**FTRC (Ferredoxin-thioredoxin reductase catalytic chain, chloroplastic), Arabidopsis thaliana**

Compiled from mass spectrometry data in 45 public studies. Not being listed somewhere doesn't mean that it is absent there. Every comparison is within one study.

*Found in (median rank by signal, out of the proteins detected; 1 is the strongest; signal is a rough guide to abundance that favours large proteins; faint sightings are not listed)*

- leaf; #640 of 2600 (14 studies, middle half 500 to 890)
- rosette; #830 of 3100 (4 studies, 330 to 1200)
- seedling; #1100 of 4300 (13 studies, middle half 790 to 1300)
- mature pollen; #1000 of 3700 (1 study)
- cell suspension culture; #1400 of 4800 (1 study)
- whole plant; #1500 of 4600 (5 studies, 310 to 2400)
- shoot; #1700 of 4100 (4 studies, 1000 to 2600)
- leaf epidermis (Arabidopsis thaliana with Fusarium graminearum); #1700 of 3600 (1 study)
- leaf epidermis; #2000 of 3700 (1 study)

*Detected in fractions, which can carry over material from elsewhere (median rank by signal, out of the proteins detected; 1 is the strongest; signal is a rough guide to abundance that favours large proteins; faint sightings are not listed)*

- cell suspension culture, soluble fraction; #300 of 6000 (1 study)

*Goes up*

- 24 h white light vs 0 h (etiolated) [whole seedlings of Arabidopsis thaliana Col-0 grown 3 days in the dark]: 2.2× (n=3)
- 48 h white light vs 0 h (etiolated) [whole seedlings of Arabidopsis thaliana Col-0 grown 3 days in the dark]: 3.1× (n=3)
- 72 h white light vs 0 h (etiolated) [whole seedlings of Arabidopsis thaliana Col-0 grown 3 days in the dark]: 3.6× (n=3)
- 96 h white light vs 0 h (etiolated) [whole seedlings of Arabidopsis thaliana Col-0 grown 3 days in the dark]: 4.1× (n=3)
- light-grown vs dark-grown [Arabidopsis thaliana cell suspension cultures]: 1.5× (n=4)

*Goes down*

- iron deficiency vs control [rosette leaves of hydroponically grown Arabidopsis thaliana Col-0 plants]: 2.8× (n=4)
- simultaneous copper and iron deficiency vs control [rosette leaves of hydroponically grown Arabidopsis thaliana Col-0 plants]: 2.2× (n=4)
- pNHP1 line vs wild type [leaves of 28-day-old Arabidopsis thaliana plants]: 1.6× (n=3)
- 150 mM NaCl for 2 days vs untreated, in Col-0 [seedlings of Arabidopsis thaliana Col-0]: 3.1× (n=3)
- lincomycin vs untreated, in gun1-102 mutant [6-day-old Arabidopsis thaliana gun1-102 mutant seedlings]: 6.6× (n=3)
- proUBQ10::sfGFP-MfnG (OMY-producing) vs wild type [shoots of 14-day-old Arabidopsis thaliana seedlings grown on MS Gelzan plates]: 2.2× (n=3)
- nitrogen starvation vs control with nitrogen, in atg5 knockout [Arabidopsis thaliana plants]: 1.9× (n=4)
- nitrogen starvation vs control with nitrogen, in atg7 knockout [Arabidopsis thaliana plants]: 2.1× (n=4)
- nitrogen starvation vs control with nitrogen, in atg8 nine-gene mutant [Arabidopsis thaliana plants]: 1.8× (n=4)